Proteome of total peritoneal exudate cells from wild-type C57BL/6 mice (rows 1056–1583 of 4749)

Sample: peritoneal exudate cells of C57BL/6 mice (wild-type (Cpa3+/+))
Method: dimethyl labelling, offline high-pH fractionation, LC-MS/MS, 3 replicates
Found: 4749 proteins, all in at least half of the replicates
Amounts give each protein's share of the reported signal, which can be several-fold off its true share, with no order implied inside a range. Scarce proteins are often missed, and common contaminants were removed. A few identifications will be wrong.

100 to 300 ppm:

| Gene | Name |
| --- | --- |
| 1810009A15Rik | Uncharacterized protein C11orf98 homolog |
| Abca9 | ATP-binding cassette sub-family A member 9 |
| Abce1 | ATP-binding cassette sub-family E member 1 |
| Acaa1a | 3-ketoacyl-CoA thiolase A, peroxisomal |
| Aco1 | Cytoplasmic aconitate hydratase |
| Acot2/Acot1 | Acyl-coenzyme A thioesterase 2, mitochondrial |
| Acot9/Acot10 | Acyl-coenzyme A thioesterase 9, mitochondrial |
| Adsl | Adenylosuccinate lyase |
| Aifm1 | Apoptosis-inducing factor 1, mitochondrial |
| Aldh3a2 | Aldehyde dehydrogenase family 3 member A2 |
| Anp32b | Acidic leucine-rich nuclear phosphoprotein 32 family member B |
| Ap1b1 | AP-1 complex subunit beta-1 |
| Ap3b1 | AP-3 complex subunit beta-1 |
| Arf4 | ADP-ribosylation factor 4 |
| Arhgap17 | Rho GTPase-activating protein 17 |
| Atp5if1 | ATPase inhibitor, mitochondrial |
| Blmh | Bleomycin hydrolase |
| Bsg | Basigin |
| Casp8 | Caspase-8 |
| Ccar1 | Cell division cycle and apoptosis regulator protein 1 |
| Ccdc93 | Coiled-coil domain-containing protein 93 |
| Cd180 | CD180 antigen |
| Cd37 | Leukocyte antigen CD37 |
| Cd38 | ADP-ribosyl cyclase/cyclic ADP-ribose hydrolase 1 |
| Cfh | Complement factor H |
| Cggbp1 | CGG triplet repeat-binding protein 1 |
| Cltb | Clathrin light chain B |
| Cnpy2 | Protein canopy homolog 2 |
| Creb1 | Cyclic AMP-responsive element-binding protein 1 |
| Cstf2 | Cleavage stimulation factor subunit 2 |
| Ddb1 | DNA damage-binding protein 1 |
| Dkc1 | H/ACA ribonucleoprotein complex subunit DKC1 |
| Dnajc13 | DnaJ heat shock protein family (Hsp40) member C13 |
| Dnpep | Aspartyl aminopeptidase |
| Dpp4 | Dipeptidyl peptidase 4 |
| Eif1ax | Eukaryotic translation initiation factor 1A, X-chromosomal |
| Eif4a2 | Eukaryotic initiation factor 4A-II |
| Eml4 | Echinoderm microtubule-associated protein-like 4 |
| Fkbp3 | Peptidyl-prolyl cis-trans isomerase FKBP3 |
| Glrx3 | Glutaredoxin-3 |
| Gltp | Glycolipid transfer protein |
| Gng5 | Guanine nucleotide-binding protein G(I)/G(S)/G(O) subunit gamma-5 |
| Gspt1/Gspt2 | Eukaryotic peptide chain release factor GTP-binding subunit ERF3A |
| Hsd17b4 | Peroxisomal multifunctional enzyme type 2 |
| Ipo5 | Importin-5 |
| Kalrn | Kalirin |
| Lars1 | Leucine--tRNA ligase, cytoplasmic |
| Lypla2 | Acyl-protein thioesterase 2 |
| Magoh/Magohb | Protein mago nashi homolog |
| Marcks | Myristoylated alanine-rich C-kinase substrate |
| Mat2a | S-adenosylmethionine synthase isoform type-2 |
| Myo1c | Unconventional myosin-Ic |
| Naga | Alpha-N-acetylgalactosaminidase |
| Ncf4 | Neutrophil cytosol factor 4 |
| Nck1 | SH2/SH3 adapter protein Nck1 |
| Nsun2 | RNA cytosine C(5)-methyltransferase NSUN2 |
| Nup93 | Nuclear pore complex protein Nup93 |
| Opa1 | Dynamin-like GTPase OPA1, mitochondrial |
| Pdlim5 | PDZ and LIM domain protein 5 |
| Pgm1 | Phosphoglucomutase-1 |
| Pip4k2a | Phosphatidylinositol 5-phosphate 4-kinase type-2 alpha |
| Polr2a | DNA-directed RNA polymerase II subunit RPB1 |
| Ppp1r18 | Phostensin |
| Ppp1r7 | Protein phosphatase 1 regulatory subunit 7 |
| Ppp2r2a | Serine/threonine-protein phosphatase 2A 55 kDa regulatory subunit B alpha isoform |
| Ppp3r1 | Calcineurin subunit B type 1 |
| Ppp6r1 | Serine/threonine-protein phosphatase 6 regulatory subunit 1 |
| Prpf3 | U4/U6 small nuclear ribonucleoprotein Prp3 |
| Prpf40a | Pre-mRNA-processing factor 40 homolog A |
| Psmb7 | Proteasome subunit beta type-7 |
| Psmc4 | 26S proteasome regulatory subunit 6B |
| Ptpa | Serine/threonine-protein phosphatase 2A activator |
| Puf60 | Poly(U)-binding-splicing factor PUF60 |
| Rab27a | Ras-related protein Rab-27A |
| Rac1/Rac3 | Ras-related C3 botulinum toxin substrate 1 |
| Rad23b | UV excision repair protein RAD23 homolog B |
| Rasa3 | Ras GTPase-activating protein 3 |
| Rprd1b | Regulation of nuclear pre-mRNA domain-containing protein 1B |
| Shtn1 | Shootin-1 |
| Sltm | SAFB-like transcription modulator |
| Snrpd1 | Small nuclear ribonucleoprotein Sm D1 |
| Snx1 | Sorting nexin-1 |
| Spcs2 | Signal peptidase complex subunit 2 |
| Stat5a | Signal transducer and activator of transcription 5A |
| Stoml2 | Stomatin-like protein 2, mitochondrial |
| Strap | Serine-threonine kinase receptor-associated protein |
| Sts | Steryl-sulfatase |
| Stxbp2 | Syntaxin-binding protein 2 |
| Surf6 | Surfeit locus protein 6 |
| Tmed5 | Transmembrane emp24 domain-containing protein 5 |
| Tmx1 | Thioredoxin-related transmembrane protein 1 |
| Tnfaip8 | Tumor necrosis factor alpha-induced protein 8 |
| Tnpo1 | Transportin-1 |
| Tsn | Translin |
| Tubb6 | Tubulin beta-6 chain |
| U2af2 | Splicing factor U2AF 65 kDa subunit |
| Usp7 | Ubiquitin carboxyl-terminal hydrolase 7 |
| Vamp3 | Vesicle-associated membrane protein 3 |
| Yars1 | Tyrosine--tRNA ligase, cytoplasmic |

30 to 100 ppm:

| Gene | Description |
| --- | --- |
| Aars1 | Alanine--tRNA ligase, cytoplasmic |
| Abcf1 | ATP-binding cassette sub-family F member 1 |
| Acap2 | Arf-GAP with coiled-coil, ANK repeat and PH domain-containing protein 2 |
| Acsl5 | Long-chain-fatty-acid--CoA ligase 5 |
| Actl6a | Actin-like protein 6A |
| Actn1 | Alpha-actinin-1 |
| Actr1a | Alpha-centractin |
| Adprh | ADP-ribosylhydrolase ARH1 |
| Adrm1 | Proteasomal ubiquitin receptor ADRM1 |
| Afg3l2 | Mitochondrial inner membrane m-AAA protease component AFG3L2 |
| Agfg1 | Arf-GAP domain and FG repeat-containing protein 1 |
| Ahcyl2 | Putative adenosylhomocysteinase 3 |
| Ahsa1 | Activator of 90 kDa heat shock protein ATPase homolog 1 |
| Aip | AH receptor-interacting protein |
| Akap8 | A-kinase anchor protein 8 |
| Akr7a2 | Aflatoxin B1 aldehyde reductase member 2 |
| Aldh3b1 | Aldehyde dehydrogenase family 3 member B1 |
| Ampd3 | AMP deaminase 3 |
| Ankfy1 | Rabankyrin-5 |
| Ap1g1 | AP-1 complex subunit gamma-1 |
| Ap2a1 | AP-2 complex subunit alpha-1 |
| Apmap | Adipocyte plasma membrane-associated protein |
| Apoa1 | Apolipoprotein A-I |
| Apool | MICOS complex subunit Mic27 |
| App | Amyloid-beta precursor protein |
| Appl1 | DCC-interacting protein 13-alpha |
| Arap1 | Arf-GAP with Rho-GAP domain, ANK repeat and PH domain-containing protein 1 |
| Arhgap30 | Rho GTPase-activating protein 30 |
| Arhgap4 | Rho GTPase activating protein 4 |
| Arl6ip5 | PRA1 family protein 3 |
| Arl8b | ADP-ribosylation factor-like protein 8B |
| Arrb2 | Beta-arrestin-2 |
| Atad3a | ATPase family AAA domain-containing protein 3A |
| Atl3 | Atlastin-3 |
| Atp1b3 | Sodium/potassium-transporting ATPase subunit beta-3 |
| Atp2a1 | Sarcoplasmic/endoplasmic reticulum calcium ATPase 1 |
| Atp5mk | ATP synthase F(0) complex subunit k, mitochondrial |
| Atp6v1c1 | V-type proton ATPase subunit C 1 |
| Atp6v1h | V-type proton ATPase subunit H |
| Atxn2l | Ataxin-2-like protein |
| Baiap2 | BAR/IMD domain-containing adapter protein 2 |
| Bax | Apoptosis regulator BAX |
| Bcam | Basal cell adhesion molecule |
| Bid | BH3-interacting domain death agonist |
| Bpnt1 | 3'(2'),5'-bisphosphate nucleotidase 1 |
| Btf3 | Transcription factor BTF3 |
| Btf3l4 | Transcription factor BTF3 homolog 4 |
| Bub3 | Mitotic checkpoint protein BUB3 |
| Ca2 | Carbonic anhydrase 2 |
| Cab39 | Calcium-binding protein 39 |
| Cad | Multifunctional protein CAD |
| Cbfb | Core-binding factor subunit beta |
| Cbr1 | Carbonyl reductase [NADPH] 1 |
| Cbr2 | Carbonyl reductase [NADPH] 2 |
| Cbx5 | Chromobox protein homolog 5 |
| Ccdc22 | Coiled-coil domain-containing protein 22 |
| Cd22 | B-cell receptor CD22 |
| Cd2ap | CD2-associated protein |
| Cd36 | Platelet glycoprotein 4 |
| Cd47 | Leukocyte surface antigen CD47 |
| Cd79a | B-cell antigen receptor complex-associated protein alpha chain |
| Cd84 | SLAM family member 5 |
| Cdc5l | Cell division cycle 5-like protein |
| Cdk13 | Cyclin-dependent kinase 13 |
| Cebpb | CCAAT/enhancer-binding protein beta |
| Cisd1 | CDGSH iron-sulfur domain-containing protein 1 |
| Cisd2 | CDGSH iron-sulfur domain-containing protein 2 |
| Clec10a | C-type lectin domain family 10 member A |
| Clpp | ATP-dependent Clp protease proteolytic subunit, mitochondrial |
| Cmpk2 | UMP-CMP kinase 2, mitochondrial |
| Cmtr1 | Cap-specific mRNA (nucleoside-2'-O-)-methyltransferase 1 |
| Cnot1 | CCR4-NOT transcription complex subunit 1 |
| Copg2 | Coatomer subunit gamma-2 |
| Cops2 | COP9 signalosome complex subunit 2 |
| Copz1 | Coatomer subunit zeta-1 |
| Coq6 | Ubiquinone biosynthesis monooxygenase COQ6, mitochondrial |
| Cpne1 | Copine-1 |
| Cpsf6 | Cleavage and polyadenylation specificity factor subunit 6 |
| Crlf3 | Cytokine receptor-like factor 3 |
| Csde1 | Cold shock domain-containing protein E1 |
| Csnk2b | Casein kinase II subunit beta |
| Csrp1 | Cysteine and glycine-rich protein 1 |
| Cst3 | Cystatin-C |
| Cstb | Cystatin-B |
| Ctps2 | CTP synthase 2 |
| Cul3 | Cullin-3 |
| Cwc15 | Spliceosome-associated protein CWC15 homolog |
| Cyb5r1 | NADH-cytochrome b5 reductase 1 |
| Cyc1 | Cytochrome c1, heme protein, mitochondrial |
| Dab2 | Disabled homolog 2 |
| Dazap1 | DAZ-associated protein 1 |
| Ddi2 | Protein DDI1 homolog 2 |
| Ddx23 | Probable ATP-dependent RNA helicase DDX23 |
| Decr1 | 2,4-dienoyl-CoA reductase [(3E)-enoyl-CoA-producing], mitochondrial |
| Dglucy | D-glutamate cyclase, mitochondrial |
| Dlgap4 | Disks large-associated protein 4 |
| Dnaja2 | DnaJ homolog subfamily A member 2 |
| Dnajc10 | DnaJ homolog subfamily C member 10 |
| Dnm1l | Dynamin-1-like protein |
| Dock11 | Dedicator of cytokinesis protein 11 |
| Dpp7 | Dipeptidyl peptidase 2 |
| Dpy30 | Protein dpy-30 homolog |
| Dpysl3 | Dihydropyrimidinase-related protein 3 |
| Drap1 | Dr1-associated corepressor |
| Dusp3 | Dual specificity protein phosphatase 3 |
| Dync1i2 | Cytoplasmic dynein 1 intermediate chain 2 |
| Dync1li1 | Cytoplasmic dynein 1 light intermediate chain 1 |
| Eif1 | Eukaryotic translation initiation factor 1 |
| Eif2s2 | Eukaryotic translation initiation factor 2 subunit 2 |
| Eif3f | Eukaryotic translation initiation factor 3 subunit F |
| Eif3k | Eukaryotic translation initiation factor 3 subunit K |
| Eif3m | Eukaryotic translation initiation factor 3 subunit M |
| Eif4e | Eukaryotic translation initiation factor 4E |
| Eif4h | Eukaryotic translation initiation factor 4H |
| Eif5 | Eukaryotic translation initiation factor 5 |
| Eif5b | Eukaryotic translation initiation factor 5B |
| Eif6 | Eukaryotic translation initiation factor 6 |
| Elmo2 | Engulfment and cell motility protein 2 |
| Evi2b | Protein EVI2B |
| F5 | Coagulation factor V |
| Fam107b | Protein FAM107B |
| Fam98b | Protein FAM98B |
| Farsa | Phenylalanine--tRNA ligase alpha subunit |
| Fcer1g | High affinity immunoglobulin epsilon receptor subunit gamma |
| Fcgr2 | Low affinity immunoglobulin gamma Fc region receptor II |
| Fen1 | Flap endonuclease 1 |
| Fkbp5 | Peptidyl-prolyl cis-trans isomerase FKBP5 |
| Flii | Protein flightless-1 homolog |
| Flot2 | Flotillin-2 |
| Fmo2 | Dimethylaniline monooxygenase [N-oxide-forming] 2 |
| G3bp1 | Ras GTPase-activating protein-binding protein 1 |
| G3bp2 | Ras GTPase-activating protein-binding protein 2 |
| Galk1 | Galactokinase |
| Galk2 | N-acetylgalactosamine kinase |
| Gapvd1 | GTPase-activating protein and VPS9 domain-containing protein 1 |
| Gart | Trifunctional purine biosynthetic protein adenosine-3 |
| Gbp9 | Guanylate-binding protein 9 |
| Gcn1 | Stalled ribosome sensor GCN1 |
| Git2 | ARF GTPase-activating protein GIT2 |
| Glo1 | Lactoylglutathione lyase |
| Gls | Glutaminase kidney isoform, mitochondrial |
| Glul | Glutamine synthetase |
| Glyr1 | Cytokine-like nuclear factor N-PAC |
| Gm2a | Ganglioside GM2 activator |
| Gmps | GMP synthase [glutamine-hydrolyzing] |
| Gns | N-acetylglucosamine-6-sulfatase |
| Golga3 | Golgin subfamily A member 3 |
| Gorasp2 | Golgi reassembly-stacking protein 2 |
| Got1 | Aspartate aminotransferase, cytoplasmic |
| Grhpr | Glyoxylate reductase/hydroxypyruvate reductase |
| Gripap1 | GRIP1-associated protein 1 |
| Grk2 | Beta-adrenergic receptor kinase 1 |
| Grpel1 | GrpE protein homolog 1, mitochondrial |
| Gsdmd | Gasdermin-D |
| Gtf2i | General transcription factor II-I |
| Gyg1 | Glycogenin-1 |
| H2-Aa | H-2 class II histocompatibility antigen, A-U alpha chain |
| H2-Eb1 | H-2 class II histocompatibility antigen, E-Q beta chain |
| Hdac1 | Histone deacetylase 1 |
| Herc4 | Probable E3 ubiquitin-protein ligase HERC4 |
| Hibch | 3-hydroxyisobutyryl-CoA hydrolase, mitochondrial |
| Hip1r | Huntingtin-interacting protein 1-related protein |
| Hk3 | Hexokinase-3 |
| Hm13 | Signal peptide peptidase |
| Hmcn2 | Hemicentin-2 |
| Hmgcl | Hydroxymethylglutaryl-CoA lyase, mitochondrial |
| Hmgn5 | High mobility group nucleosome-binding domain-containing protein 5 |
| Hnrnpdl | Heterogeneous nuclear ribonucleoprotein D-like |
| Hook3 | Protein Hook homolog 3 |
| Hsd17b12 | Very-long-chain 3-oxoacyl-CoA reductase |
| Hsdl2 | Hydroxysteroid dehydrogenase-like protein 2 |
| Iars2 | Isoleucine--tRNA ligase, mitochondrial |
| Ide | Insulin-degrading enzyme |
| Igkc | Immunoglobulin kappa constant |
| Ikzf1 | DNA-binding protein Ikaros |
| Ikzf3 | Zinc finger protein Aiolos |
| Impdh2 | Inosine-5'-monophosphate dehydrogenase 2 |
| Ipo7 | Importin-7 |
| Isyna1 | Inositol-3-phosphate synthase 1 |
| Itgb5 | Integrin beta-5 |
| Itpr1 | Inositol 1,4,5-trisphosphate-gated calcium channel ITPR1 |
| Itpr3 | Inositol 1,4,5-trisphosphate-gated calcium channel ITPR3 |
| Jak1 | Tyrosine-protein kinase JAK1 |
| Kcnab2 | Voltage-gated potassium channel subunit beta-2 |
| Klc1 | Kinesin light chain 1 |
| Lamtor1 | Ragulator complex protein LAMTOR1 |
| Lancl1 | Glutathione S-transferase LANCL1 |
| Lap3 | Cytosol aminopeptidase |
| Lonp1 | Lon protease homolog, mitochondrial |
| Lrrc25 | Leucine-rich repeat-containing protein 25 |
| Lrrc47 | Leucine-rich repeat-containing protein 47 |
| Lsm14a | Protein LSM14 homolog A |
| Lsm2 | U6 snRNA-associated Sm-like protein LSm2 |
| Lsm4 | U6 snRNA-associated Sm-like protein LSm4 |
| Lsm6 | U6 snRNA-associated Sm-like protein LSm6 |
| Lsm8 | U6 snRNA-associated Sm-like protein LSm8 |
| Luc7l3 | Luc7-like protein 3 |
| Ly6d | Lymphocyte antigen 6D |
| Lypla1 | Acyl-protein thioesterase 1 |
| Map2k1 | Dual specificity mitogen-activated protein kinase kinase 1 |
| Mapk14 | Mitogen-activated protein kinase 14 |
| Mapk3 | Mitogen-activated protein kinase 3 |
| Mars1 | Methionine--tRNA ligase, cytoplasmic |
| Mcm3 | DNA replication licensing factor MCM3 |
| Metap2 | Methionine aminopeptidase 2 |
| Mical1 | [F-actin]-monooxygenase MICAL1 |
| Mindy1 | Ubiquitin carboxyl-terminal hydrolase MINDY-1 |
| Mpp1 | 55 kDa erythrocyte membrane protein |
| Mrc1 | Macrophage mannose receptor 1 |
| Mri1 | Methylthioribose-1-phosphate isomerase |
| Mrpl12 | Large ribosomal subunit protein bL12m |
| Msra | Mitochondrial peptide methionine sulfoxide reductase |
| Mtap | S-methyl-5'-thioadenosine phosphorylase |
| Mtch2 | Mitochondrial carrier homolog 2 |
| Mtrex | Exosome RNA helicase MTR4 |
| Mtss1 | Protein MTSS 1 |
| Myg1 | MYG1 exonuclease |
| Naa15 | N-alpha-acetyltransferase 15, NatA auxiliary subunit |
| Naglu | Alpha-N-acetylglucosaminidase |
| Nap1l1 | Nucleosome assembly protein 1-like 1 |
| Nasp | Nuclear autoantigenic sperm protein |
| Nbeal2 | Neurobeachin-like protein 2 |
| Ndufa13 | NADH dehydrogenase [ubiquinone] 1 alpha subcomplex subunit 13 |
| Ndufa5 | NADH dehydrogenase [ubiquinone] 1 alpha subcomplex subunit 5 |
| Ndufa7 | NADH dehydrogenase [ubiquinone] 1 alpha subcomplex subunit 7 |
| Ndufa8 | NADH dehydrogenase [ubiquinone] 1 alpha subcomplex subunit 8 |
| Ndufb10 | NADH dehydrogenase [ubiquinone] 1 beta subcomplex subunit 10 |
| Ndufb5 | NADH dehydrogenase [ubiquinone] 1 beta subcomplex subunit 5, mitochondrial |
| Ndufc2 | NADH dehydrogenase [ubiquinone] 1 subunit C2 |
| Ndufs2 | NADH dehydrogenase [ubiquinone] iron-sulfur protein 2, mitochondrial |
| Ndufs4 | NADH dehydrogenase [ubiquinone] iron-sulfur protein 4, mitochondrial |
| Ndufs6 | NADH dehydrogenase [ubiquinone] iron-sulfur protein 6, mitochondrial |
| Ndufv2 | NADH dehydrogenase [ubiquinone] flavoprotein 2, mitochondrial |
| Nfkb1 | Nuclear factor NF-kappa-B p105 subunit |
| Nfkb2 | Nuclear factor NF-kappa-B p100 subunit |
| Niban1 | Protein Niban 1 |
| Nipsnap2 | Protein NipSnap homolog 2 |
| Nolc1 | Nucleolar and coiled-body phosphoprotein 1 |
| Nop16 | Nucleolar protein 16 |
| Nop2 | 28S rRNA (cytosine-C(5))-methyltransferase |
| Npepl1 | Probable aminopeptidase NPEPL1 |
| Npepps | Puromycin-sensitive aminopeptidase |
| Nqo2 | Ribosyldihydronicotinamide dehydrogenase [quinone] |
| Nrdc | Nardilysin |
| Nt5c | 5'(3')-deoxyribonucleotidase, cytosolic type |
| Nucks1 | Nuclear ubiquitous casein and cyclin-dependent kinase substrate 1 |
| Nudt21 | Cleavage and polyadenylation specificity factor subunit 5 |
| Nup153 | Nuclear pore complex protein Nup153 |
| Nup205 | Nucleoporin 205 |
| Nup210 | Nuclear pore membrane glycoprotein 210 |
| Nutf2 | Nuclear transport factor 2 |
| Ola1 | Obg-like ATPase 1 |
| Osbp | Oxysterol-binding protein 1 |
| Oxct1 | Succinyl-CoA:3-ketoacid coenzyme A transferase 1, mitochondrial |
| P2rx4 | P2X purinoceptor 4 |
| Pafah1b3 | Platelet-activating factor acetylhydrolase IB subunit alpha1 |
| Parp3 | Protein mono-ADP-ribosyltransferase PARP3 |
| Parvb | Beta-parvin |
| Pcca | Propionyl-CoA carboxylase alpha chain, mitochondrial |
| Pccb | Propionyl-CoA carboxylase beta chain, mitochondrial |
| Pck2 | Phosphoenolpyruvate carboxykinase [GTP], mitochondrial |
| Pcmt1 | Protein-L-isoaspartate(D-aspartate) O-methyltransferase |
| Pdap1 | 28 kDa heat- and acid-stable phosphoprotein |
| Pdcd10 | Programmed cell death protein 10 |
| Pdia5 | Protein disulfide-isomerase A5 |
| Pds5a | Sister chromatid cohesion protein PDS5 homolog A |
| Pds5b | Sister chromatid cohesion protein PDS5 homolog B |
| Pdxk | Pyridoxal kinase |
| Pfas | Phosphoribosylformylglycinamidine synthase |
| Pfdn2 | Prefoldin subunit 2 |
| Pfdn6 | Prefoldin subunit 6 |
| Pgls | 6-phosphogluconolactonase |
| Pgrmc2 | Membrane-associated progesterone receptor component 2 |
| Pik3r4 | Phosphoinositide 3-kinase regulatory subunit 4 |
| Pitrm1 | Presequence protease, mitochondrial |
| Plbd1 | Phospholipase B-like 1 |
| Plin3 | Perilipin-3 |
| Plpbp | Pyridoxal phosphate homeostasis protein |
| Plxdc2 | Plexin domain-containing protein 2 |
| Plxnb2 | Plexin-B2 |
| Pnkp | Bifunctional polynucleotide phosphatase/kinase |
| Polr2b | DNA-directed RNA polymerase II subunit RPB2 |
| Ppih | Peptidyl-prolyl cis-trans isomerase H |
| Ppil1 | Peptidyl-prolyl cis-trans isomerase-like 1 |
| Ppp2cb | Serine/threonine-protein phosphatase 2A catalytic subunit beta isoform |
| Ppp6r3 | Serine/threonine-protein phosphatase 6 regulatory subunit 3 |
| Prkaca | cAMP-dependent protein kinase catalytic subunit alpha |
| Prpf4 | U4/U6 small nuclear ribonucleoprotein Prp4 |
| Prpsap2 | Phosphoribosyl pyrophosphate synthase-associated protein 2 |
| Psmb6 | Proteasome subunit beta type-6 |
| Psmb9 | Proteasome subunit beta type-9 |
| Psmd4 | 26S proteasome non-ATPase regulatory subunit 4 |
| Psmd5 | 26S proteasome non-ATPase regulatory subunit 5 |
| Psmd7 | 26S proteasome non-ATPase regulatory subunit 7 |
| Psmd8 | 26S proteasome non-ATPase regulatory subunit 8 |
| Pspc1 | Paraspeckle component 1 |
| Pstpip2 | Proline-serine-threonine phosphatase-interacting protein 2 |
| Pts | 6-pyruvoyl tetrahydrobiopterin synthase |
| Pura | Transcriptional activator protein Pur-alpha |
| Purb | Transcriptional regulator protein Pur-beta |
| Pym1 | Partner of Y14 and mago |
| Qars1 | Glutamine--tRNA ligase |
| Qdpr | Dihydropteridine reductase |
| Qki | KH domain-containing RNA-binding protein QKI |
| Rab10 | Ras-related protein Rab-10 |
| Rab18 | Ras-related protein Rab-18 |
| Rab21 | Ras-related protein Rab-21 |
| Rab44 | Ras-related protein Rab-44 |
| Rabep2 | Rab GTPase-binding effector protein 2 |
| Rad21 | Double-strand-break repair protein rad21 homolog |
| Rap1a | Ras-related protein Rap-1A |
| Rasgrp2 | RAS guanyl-releasing protein 2 |
| Rbm17 | Splicing factor 45 |
| Rbm3 | RNA-binding protein 3 |
| Rbm8a | RNA-binding protein 8A |
| Rela | Transcription factor p65 |
| Rgs10 | Regulator of G-protein signaling 10 |
| Rigi | Antiviral innate immune response receptor RIG-I |
| Rnf213 | E3 ubiquitin-protein ligase RNF213 |
| Rnmt | mRNA cap guanine-N(7) methyltransferase |
| Rock2 | Rho-associated protein kinase 2 |
| Rpl37a | Large ribosomal subunit protein eL43 |
| Rps15 | Small ribosomal subunit protein uS19 |
| Rps6ka3 | Ribosomal protein S6 kinase alpha-3 |
| Rras2 | Ras-related protein R-Ras2 |
| Rsu1 | Ras suppressor protein 1 |
| Rtn4 | Reticulon-4 |
| Rufy1 | RUN and FYVE domain-containing protein 1 |
| Saa3 | Serum amyloid A-3 protein |
| Sacm1l | Phosphatidylinositol-3-phosphatase SAC1 |
| Safb | Scaffold attachment factor B1 |
| Sap18 | Histone deacetylase complex subunit SAP18 |
| Sar1b | Small COPII coat GTPase SAR1B |
| Sart1 | U4/U6.U5 tri-snRNP-associated protein 1 |
| Sart3 | Spliceosome associated factor 3, U4/U6 recycling protein |
| Sash3 | SAM and SH3 domain-containing protein 3 |
| Sbds | Ribosome maturation protein SBDS |
| Scamp1 | Secretory carrier-associated membrane protein 1 |
| Scamp2 | Secretory carrier-associated membrane protein 2 |
| Scamp3 | Secretory carrier-associated membrane protein 3 |
| Sec13 | Protein SEC13 homolog |
| Sec24c | SEC24 homolog C, COPII coat complex component |
| Sec61b | Protein transport protein Sec61 subunit beta |
| Septin1 | Septin-1 |
| Serpina3k | Serine protease inhibitor A3K |
| Serpina3n | Serine protease inhibitor A3N |
| Sf3a2 | Splicing factor 3A subunit 2 |
| Sf3a3 | Splicing factor 3A subunit 3 |
| Sh3bp1 | SH3 domain-binding protein 1 |
| Sh3glb1 | Endophilin-B1 |
| Sin3a | Paired amphipathic helix protein Sin3a |
| Sirpa | Tyrosine-protein phosphatase non-receptor type substrate 1 |
| Skap2 | Src kinase-associated phosphoprotein 2 |
| Skp1 | S-phase kinase-associated protein 1 |
| Slc25a11 | Mitochondrial 2-oxoglutarate/malate carrier protein |
| Slc25a20 | Mitochondrial carnitine/acylcarnitine carrier protein |
| Slc3a2 | Amino acid transporter heavy chain SLC3A2 |
| Smarce1 | SWI/SNF-related matrix-associated actin-dependent regulator of chromatin subfamily E member 1 |
| Snap29 | Synaptosomal-associated protein 29 |
| Snx12 | Sorting nexin-12 |
| Snx3 | Sorting nexin-3 |
| Snx9 | Sorting nexin-9 |
| Son | Protein SON |
| Spcs3 | Signal peptidase complex subunit 3 |
| Spta1 | Spectrin alpha chain, erythrocytic 1 |
| Srm | Spermidine synthase |
| Srp54 | Signal recognition particle subunit SRP54 |
| Srp68 | Signal recognition particle subunit SRP68 |
| Srsf10 | Serine/arginine-rich splicing factor 10 |
| Ssh2 | Protein phosphatase Slingshot homolog 2 |
| Stat3 | Signal transducer and activator of transcription 3 |
| Stim1 | Stromal interaction molecule 1 |
| Strn | Striatin |
| Stx12 | Syntaxin-12 |
| Sugt1 | Protein SGT1 homolog |
| Syne3 | Nesprin-3 |
| Tap2 | Antigen peptide transporter 2 |
| Tbca | Tubulin-specific chaperone A |
| Tcirg1 | V-type proton ATPase subunit a |
| Tf | Serotransferrin |
| Thop1 | Thimet oligopeptidase |
| Timm44 | Mitochondrial import inner membrane translocase subunit TIM44 |
| Timm8a1 | Mitochondrial import inner membrane translocase subunit Tim8 A |
| Timm9 | Mitochondrial import inner membrane translocase subunit Tim9 |
| Tiprl | TIP41-like protein |
| Tmed2 | Transmembrane emp24 domain-containing protein 2 |
| Tmed7 | Transmembrane emp24 domain-containing protein 7 |
| Tmem214 | Transmembrane protein 214 |
| Tmem43 | Transmembrane protein 43 |
| Tnpo3 | Transportin-3 |
| Tpt1 | Translationally-controlled tumor protein |
| Tra2b | Transformer-2 protein homolog beta |
| Traf3ip3 | TRAF3-interacting JNK-activating modulator |
| Trap1 | Heat shock protein 75 kDa, mitochondrial |
| Trim25 | E3 ubiquitin/ISG15 ligase TRIM25 |
| Trir | Telomerase RNA component interacting RNase |
| Trnt1 | CCA tRNA nucleotidyltransferase 1, mitochondrial |
| Trp53i11 | Tumor protein p53-inducible protein 11 |
| Tsnax | Translin-associated protein X |
| Ttc38 | Tetratricopeptide repeat protein 38 |
| Ttn | Titin |
| Ttr | Transthyretin |
| Tubb2a | Tubulin beta-2A chain |
| Txlna | Alpha-taxilin |
| Txndc17 | Thioredoxin domain-containing protein 17 |
| Txnrd1 | Thioredoxin reductase 1, cytoplasmic |
| U2af1/U2af1l4 | Splicing factor U2AF 35 kDa subunit |
| Uap1l1 | UDP-N-acetylhexosamine pyrophosphorylase-like protein 1 |
| Uba6 | Ubiquitin-like modifier-activating enzyme 6 |
| Ube2m | NEDD8-conjugating enzyme Ubc12 |
| Ubfd1 | Ubiquitin domain-containing protein UBFD1 |
| Ubqln1 | Ubiquilin-1 |
| Ubr4 | E3 ubiquitin-protein ligase UBR4 |
| Upf1 | Regulator of nonsense transcripts 1 |
| Uqcrb | Cytochrome b-c1 complex subunit 7 |
| Uqcrq | Cytochrome b-c1 complex subunit 8 |
| Usp14 | Ubiquitin carboxyl-terminal hydrolase 14 |
| Usp39 | Ubiquitin carboxyl-terminal hydrolase 39 |
| Usp4 | Ubiquitin carboxyl-terminal hydrolase 4 |
| Vav1 | Proto-oncogene vav |
| Vbp1 | Prefoldin subunit 3 |
| Vps4b | Vacuolar protein sorting-associated protein 4B |
| Vsig4 |  |
| Was | Actin nucleation-promoting factor WAS |
| Wbp11 | WW domain-binding protein 11 |
| Wnk1 | Serine/threonine-protein kinase WNK1 |
| Xrn2 | 5'-3' exoribonuclease 2 |
| Znf207 | BUB3-interacting and GLEBS motif-containing protein ZNF207 |
| Znf638 | Zinc finger protein 638 |